Proteasome activator complex subunit 4 (PSME4), Sus scrofa [A0A287APQ3]

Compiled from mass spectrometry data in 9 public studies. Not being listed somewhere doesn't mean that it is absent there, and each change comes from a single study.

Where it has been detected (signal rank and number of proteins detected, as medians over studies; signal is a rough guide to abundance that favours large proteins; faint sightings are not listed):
  cecum | rank 1900 of 3500 (1 study)
  pituitary gland | rank 2600 of 6400 (1 study)
  pancreatic ductal organoids | rank 3700 of 8300 (1 study)
  granulosa cells | rank 2700 of 4300 (1 study)
  longissimus dorsi muscle | rank 3000 of 5100 (1 study)
  left ventricle | rank 3000 of 5000 (1 study)
  right ventricle | rank 3100 of 5000 (1 study)
  liver | rank 3600 of 5600 (1 study)
  anterior pituitary cells | rank 4000 of 6400 (1 study)
  lung | rank 4200 of 6100 (1 study)

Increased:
  longissimus dorsi muscle of small-body Lijiang pigs; 6 months vs 0 months old, small-body Lijiang pigs: 2.4x (n=3)